Bacillus subtilis Coproheme decarboxylase (chdC)

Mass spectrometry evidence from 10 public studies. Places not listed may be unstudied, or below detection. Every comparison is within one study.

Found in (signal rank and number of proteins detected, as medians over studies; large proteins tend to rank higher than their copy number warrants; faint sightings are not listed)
spores and germinating cells	no. 230 of 1500 (1 study)
pellicle biofilm	no. 310 of 2500 (1 study)
spores	no. 260 of 1300 (1 study)
cultured cells	no. 340 of 1700 (7 studies, 93 to 460)

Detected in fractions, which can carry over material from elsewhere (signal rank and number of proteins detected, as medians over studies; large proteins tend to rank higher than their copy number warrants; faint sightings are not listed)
cultured cells, soluble fraction	no. 140 of 1700 (1 study)

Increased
3% ethanol (60 min) vs untreated, in Bacillus subtilis PY79 wild-type cells: 4.1x (n=3)
3% ethanol (60 min) vs untreated, in stressosome deletion strain, in Bacillus subtilis PY79 cells with clean deletion of rsbRA-rsbS and all other stressosome components: 3.6x (n=3)
3% ethanol (60 min) vs untreated, in rsbRA/rsbS stop-codon strain, in Bacillus subtilis PY79 cells with stop codons in rsbRA and rsbS and deletion of other stressosome components: 2.7x (n=3)
30 min at 54 °C vs before heat shock, ymcA deletion, in Bacillus subtilis cultures grown in LB medium at 37 °C: 1.6x (n=3)
transition phase vs late exponential phase, wild type, in Bacillus subtilis 168 cells grown in LB: 4.7x (n=4)